Small molecules in French fries (potato) by positive-mode LC-MS/MS

French fries made from potato were extracted with a methanol-water solvent and profiled by reverse-phase LC-MS/MS in positive ion mode. Compounds were named from fragment-spectrum library matches, which capture only a fraction of the metabolites.

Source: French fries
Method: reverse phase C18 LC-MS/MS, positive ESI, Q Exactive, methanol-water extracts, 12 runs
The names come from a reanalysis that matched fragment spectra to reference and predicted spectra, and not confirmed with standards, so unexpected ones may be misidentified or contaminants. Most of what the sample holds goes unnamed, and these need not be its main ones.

Arginine  found in 12 of 12 runs
Methionine  found in 12 of 12 runs
Piperine  found in 12 of 12 runs
Tyrosine  found in 12 of 12 runs
Citric acid  found in 9 of 12 runs
Feruloylputrescine  found in 8 of 12 runs
Piperanine  found in 8 of 12 runs
5'-Deoxy-5'-(methylsulfinyl)adenosine  found in 6 of 12 runs
Feruloyltyramine  found in 6 of 12 runs
Glu-Tyr  found in 6 of 12 runs
Glutamine  found in 6 of 12 runs
Pantothenic acid  found in 6 of 12 runs
Glycerophosphocholine  found in 3 of 12 runs
Asp-Phe  found in 2 of 12 runs
Azelaic acid  found in 2 of 12 runs
Kynurenine  found in 2 of 12 runs

Piperine and piperanine are alkaloids of black pepper and most likely come from seasoning on the fries. Feruloylputrescine and feruloyltyramine are hydroxycinnamic acid amides typical of potato tuber.